# Receptor-type tyrosine-protein phosphatase epsilon (PTPRE), Homo sapiens [P23469] (entries 1 to 156 of 312)

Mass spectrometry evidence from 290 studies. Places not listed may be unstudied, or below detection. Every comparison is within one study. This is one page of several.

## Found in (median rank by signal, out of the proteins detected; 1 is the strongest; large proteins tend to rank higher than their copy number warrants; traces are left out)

• THP-1 macrophages (Homo sapiens with Vaccinia virus) [rank 370 of 7200 (1 study)]
• monocyte-derived dendritic cells [rank 250 of 2100 (1 study)]
• head and neck squamous cell carcinoma tumor [rank 960 of 9200 (1 study)]
• macrophages [rank 600 of 3600 (2 studies, 440 to 760)]
• mature monocyte-derived dendritic cells (Homo sapiens with human herpesvirus 2) [rank 650 of 3800 (1 study)]
• monocyte-derived mature dendritic cells (Homo sapiens with Human alphaherpesvirus 2) [rank 660 of 3900 (1 study)]
• LM2 cells [rank 980 of 7400 (1 study)]
• mature monocyte-derived dendritic cells (Homo sapiens with human herpesvirus 1) [rank 720 of 3800 (1 study)]
• monocyte-derived mature dendritic cells (Homo sapiens with Human alphaherpesvirus 1) [rank 780 of 3900 (1 study)]
• iPSC-derived macrophages [rank 860 of 4500 (4 studies, 540 to 1300)]
• monocytes (Homo sapiens with Zika virus) [rank 760 of 2800 (1 study)]
• lung microvascular endothelial cells [rank 970 of 4600 (1 study)]
• monocyte-derived mature dendritic cells [rank 920 of 3900 (1 study)]
• CA1 region of hippocampus [rank 1100 of 5300 (1 study)]
• PSN1 cells [rank 1500 of 8900 (1 study)]
• monocyte-derived macrophages [rank 1100 of 4300 (9 studies, middle half 920 to 1200)]
• iPSC-derived microglia [rank 1400 of 6700 (2 studies, 1300 to 1500)]
• tumor-associated macrophages [rank 1200 of 4700 (2 studies, 430 to 2000)]
• circulating osteoprogenitor cells [rank 940 of 2900 (1 study)]
• white matter [rank 1500 of 6900 (1 study)]
• blood neutrophils [rank 1200 of 3900 (8 studies, middle half 1100 to 1200)]
• THP-1 cells (Homo sapiens with Mycobacterium marinum) [rank 1000 of 3100 (1 study)]
• mature monocyte-derived dendritic cells [rank 1200 of 3800 (1 study)]
• THP-1 macrophages [rank 1400 of 5200 (8 studies, middle half 730 to 1900)]
• dermal lymphatic endothelial cells [rank 1400 of 4600 (1 study)]
• articular chondrocytes [rank 1700 of 7200 (1 study)]
• MDA-MB-231-LM2 cells [rank 1600 of 5600 (1 study)]
• temporal cortex [rank 1500 of 4800 (2 studies)]
• meningioma [rank 740 of 1100 (1 study)]
• sputum [rank 1100 of 2600 (1 study)]
• dermal microvascular endothelial cells [rank 1800 of 6500 (1 study)]
• microglia [rank 2000 of 7200 (1 study)]
• monocytes [rank 1200 of 2900 (4 studies, 740 to 1700)]
• neutrophils [rank 1300 of 3100 (4 studies, 980 to 1500)]
• gingival crevicular fluid (Homo sapiens with microbial community) [rank 1200 of 2500 (1 study)]
• substantia nigra [rank 1800 of 5200 (1 study)]
• CD8+ CAR-T cells [rank 2000 of 6400 (1 study)]
• patient-derived glioblastoma cells [rank 1600 of 4100 (1 study)]
• iPSC-derived endothelial cells [rank 2100 of 6700 (1 study)]
• peripheral blood mononuclear cells [rank 2000 of 5900 (5 studies, 1300 to 3600)]
• THP-1 cells [rank 1900 of 5200 (10 studies, middle half 1500 to 3000)]
• pleura [rank 1900 of 5500 (1 study)]
• HUVEC [rank 2300 of 7500 (4 studies, 1600 to 4400)]
• TEX cells [rank 2200 of 6800 (1 study)]
• carotid atherosclerotic plaque [rank 1800 of 4400 (1 study)]
• iPSC-derived astrocytes (Homo sapiens with JC polyomavirus) [rank 2400 of 7600 (1 study)]
• bronchoalveolar lavage fluid [rank 1900 of 4600 (1 study)]
• cultured breast cell line [rank 2300 of 6900 (1 study)]
• liver endothelial cells [rank 2600 of 8400 (1 study)]
• skin [rank 1900 of 4100 (2 studies, 780 to 3000)]
• adrenal gland [rank 2500 of 6900 (2 studies, 1800 to 3100)]
• intermediate monocytes [rank 1900 of 4100 (1 study)]
• umbilical vein endothelial cells [rank 2300 of 5900 (3 studies, 2000 to 2900)]
• occipital cortex [rank 1900 of 3800 (1 study)]
• SNU-C5 cells (Homo sapiens with Escherichia coli) [rank 2900 of 9100 (1 study)]
• prefrontal cortex [rank 2900 of 8500 (1 study)]
• OCI-AML3 cells [rank 2000 of 4300 (3 studies, 1500 to 3700)]
• Kasumi-1 cells [rank 2400 of 5900 (1 study)]
• endothelial colony forming cells [rank 2900 of 8300 (1 study)]
• cerebral cortex [rank 2400 of 5600 (3 studies, 1400 to 3500)]
• SNU-C5 cells [rank 2800 of 8000 (1 study)]
• endothelial cells [rank 2100 of 4300 (1 study)]
• low-grade serous ovarian cancer cells [rank 1900 of 3400 (1 study)]
• OCI-AML2 cells [rank 2500 of 6100 (1 study)]
• cardiac endothelial cells [rank 3000 of 8400 (1 study)]
• blood outgrowth endothelial cells [rank 3000 of 8300 (1 study)]
• lung endothelial cells [rank 3100 of 8500 (1 study)]
• astrocytes [rank 2500 of 5600 (1 study)]
• hCMEC/D3 cells [rank 1900 of 3200 (1 study)]
• NALM-6 cells [rank 3100 of 8100 (1 study)]
• granulosa cells [rank 2600 of 5700 (1 study)]
• entorhinal cortex [rank 2400 of 4800 (1 study)]
• DKFZ-BT66 cells [rank 2700 of 5700 (1 study)]
• meninges [rank 2000 of 3100 (1 study)]
• brain microvascular endothelial cells [rank 2500 of 5100 (4 studies, 2000 to 3100)]
• placenta barrier model [rank 3000 of 7000 (1 study)]
• lung [rank 3400 of 8800 (3 studies, 3000 to 4200)]
• brain [rank 2500 of 4900 (4 studies, 1700 to 2600)]
• LS174T cells [rank 2800 of 6000 (1 study)]
• AML blasts [rank 2800 of 5800 (2 studies, 2700 to 2900)]
• kidney endothelial cells [rank 3400 of 8500 (1 study)]
• MDA-MB-231 cells [rank 2700 of 5600 (9 studies, middle half 1700 to 3100)]
• parietal cortex [rank 2200 of 3700 (1 study)]
• brain endothelial cells [rank 3400 of 8500 (1 study)]
• PL-21 cells [rank 2800 of 5700 (1 study)]
• HL-60 cells [rank 2800 of 5600 (2 studies, 1900 to 3600)]
• pancreas [rank 2900 of 6200 (1 study)]
• tonsil [rank 2600 of 5000 (1 study)]
• NB4 cells [rank 2600 of 4900 (2 studies, 2000 to 3300)]
• stratum corneum [rank 2200 of 3500 (1 study)]
• brainstem [rank 2400 of 4000 (1 study)]
• hippocampal graft (Homo sapiens with Mus musculus) [rank 3300 of 7600 (1 study)]
• keratinocytes [rank 2700 of 4900 (1 study)]
• liver metastasis [rank 3200 of 7000 (1 study)]
• ARPE-19 cells [rank 3500 of 8300 (1 study)]
• T cells [rank 2400 of 4000 (3 studies, 1300 to 2700)]
• SNU-387 cells [rank 3000 of 6300 (2 studies, 2500 to 3500)]
• olfactory bulb [rank 2200 of 3300 (1 study)]
• cholangiocytes [rank 3400 of 7500 (1 study)]
• peripheral blood leukemia cells [rank 2900 of 5600 (2 studies, 2800 to 3000)]
• EGI-1 cells [rank 3000 of 5800 (1 study)]
• 3D bone model [rank 2300 of 3300 (1 study)]
• perirhinal cortex [rank 2800 of 4900 (1 study)]
• iPSC-derived dopaminergic neurons [rank 3700 of 8800 (1 study)]
• CD34+ hematopoietic stem/progenitor cells [rank 3300 of 7000 (1 study)]
• LS180 cells [rank 4200 of 11000 (1 study)]
• PLB-985 cells [rank 3100 of 5900 (1 study)]
• MM6 cells [rank 3100 of 5900 (1 study)]
• leukemic stem/progenitor cells [rank 3600 of 7800 (1 study)]
• frontal cortex [rank 2400 of 3700 (3 studies, 2100 to 2700)]
• hippocampus [rank 2600 of 4200 (3 studies, 1600 to 2900)]
• MCF10A cells [rank 3500 of 7300 (4 studies, 2400 to 5300)]
• premotor cortex [rank 2500 of 3700 (1 study)]
• temporal lobe [rank 2500 of 3800 (1 study)]
• SU.86.86 cells [rank 3600 of 7900 (1 study)]
• skin tumor [rank 3300 of 6500 (1 study)]
• AML cells [rank 3200 of 6000 (3 studies, 2300 to 3700)]
• peripheral blood AML blasts [rank 3100 of 5500 (1 study)]
• OCI-AML5 cells [rank 3200 of 5900 (1 study)]
• astrocytes (Homo sapiens with Severe acute respiratory syndrome coronavirus 2) [rank 3100 of 5600 (1 study)]
• aortic endothelial cells [rank 3900 of 8600 (1 study)]
• HT-1080 cells [rank 3900 of 8500 (2 studies, 3700 to 4200)]
• MV4-11 cells [rank 3400 of 6300 (4 studies, 2200 to 5300)]
• colorectal tumor [rank 3900 of 8000 (2 studies, 3400 to 4300)]
• iPSC-derived midbrain dopaminergic neurons [rank 3600 of 6800 (2 studies, 3000 to 4200)]
• ovarian tumor [rank 3800 of 7700 (2 studies, 3500 to 4200)]
• astrocytes (Homo sapiens with Human immunodeficiency virus 1 with Severe acute respiratory syndrome coronavirus 2) [rank 3300 of 5600 (1 study)]
• bronchial epithelial cells [rank 3300 of 5500 (1 study)]
• Mono-Mac-6 cells [rank 3400 of 6000 (1 study)]
• lung tumor [rank 3700 of 6800 (2 studies, 3200 to 4300)]
• skin organoid epidermis [rank 3800 of 7100 (1 study)]
• bronchial epithelial cells (Homo sapiens with Severe acute respiratory syndrome coronavirus 2) [rank 3300 of 5400 (1 study)]
• glioblastoma [rank 4200 of 8300 (2 studies, 3100 to 5200)]
• KM12C cells [rank 3800 of 6800 (1 study)]
• dentate gyrus [rank 3200 of 4900 (1 study)]
• bronchial epithelial cells (Homo sapiens with Severe acute respiratory syndrome-related coronavirus) [rank 3400 of 5400 (1 study)]
• vertebra [rank 3500 of 5700 (1 study)]
• N/TERT keratinocytes [rank 3200 of 4700 (1 study)]
• mobilized peripheral blood CD34+ cells [rank 4300 of 8300 (1 study)]
• OCI-Ly1 cells [rank 4200 of 7900 (1 study)]
• melanoma [rank 4000 of 7300 (1 study)]
• MOLM-13 cells [rank 4100 of 7600 (2 studies, 2700 to 5500)]
• U1 cells (Homo sapiens with Human immunodeficiency virus 1) [rank 3800 of 6400 (1 study)]
• breast [rank 4100 of 7300 (1 study)]
• NCI-H1568 cells [rank 4000 of 7200 (1 study)]
• left ventricle [rank 3900 of 6700 (2 studies, 3700 to 4100)]
• organotypic epidermis [rank 3900 of 6700 (1 study)]
• interventricular septum [rank 3600 of 5400 (1 study)]
• cortical organoids [rank 3400 of 4900 (1 study)]
• SCaBER cells [rank 3600 of 5400 (1 study)]
• vertebra bone marrow [rank 3600 of 5400 (1 study)]
• pelvis [rank 3600 of 5400 (1 study)]
• DU145 cells [rank 3900 of 6200 (2 studies, 3800 to 4100)]
• memory T cells [rank 3700 of 5500 (1 study)]
• U937 cells [rank 4200 of 6800 (2 studies, 3800 to 4500)]
• Jurkat cells [rank 4500 of 8100 (4 studies, 3300 to 5600)]